**PE 19:2**

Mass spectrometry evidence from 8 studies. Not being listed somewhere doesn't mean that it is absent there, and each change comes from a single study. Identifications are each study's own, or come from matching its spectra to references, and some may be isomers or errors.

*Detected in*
* sciatic nerve (Mus musculus): 3 studies
* kidney (Mus musculus): 2 studies
* blood plasma (Mus musculus): 2 studies
* blood plasma (Homo sapiens): 1 study
* subcutaneous adipose tissue (Homo sapiens): 1 study
* retina (Mus musculus): 1 study
* dorsal root ganglion (Mus musculus): 1 study
* blood plasma (Rattus norvegicus): 1 study
* supraspinatus muscle (Rattus norvegicus): 1 study
* optic tectum (Xenopus laevis): 1 study